Title: PLEOSDRAFT_1114726 (Non-specific serine/threonine protein kinase), Pleurotus ostreatus

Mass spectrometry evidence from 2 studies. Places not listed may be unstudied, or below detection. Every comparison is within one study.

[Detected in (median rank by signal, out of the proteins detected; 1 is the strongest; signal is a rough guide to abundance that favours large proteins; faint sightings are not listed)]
  cultured cells | no. 1700 of 3500 (2 studies)

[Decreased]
  xylose only vs glucose only as carbon source [Pleurotus ostreatus mycelium grown in submerged culture]: 1.6× (n=2)
  30% glucose/70% xylose vs glucose only as carbon source [Pleurotus ostreatus mycelium grown in submerged culture]: 1.5× (n=2)